nup37 (Nucleoporin 37) in Danio rerio [Q6DHK2]

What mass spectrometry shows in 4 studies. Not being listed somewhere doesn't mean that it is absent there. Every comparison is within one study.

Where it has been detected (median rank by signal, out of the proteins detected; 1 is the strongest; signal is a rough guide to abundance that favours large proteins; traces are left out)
- sperm  no. 2000 of 4700 (1 study)
- PAC2 cells  no. 3100 of 6400 (1 study)
- larval trunk  no. 3700 of 6800 (1 study)
- larva  no. 4200 of 6000 (1 study)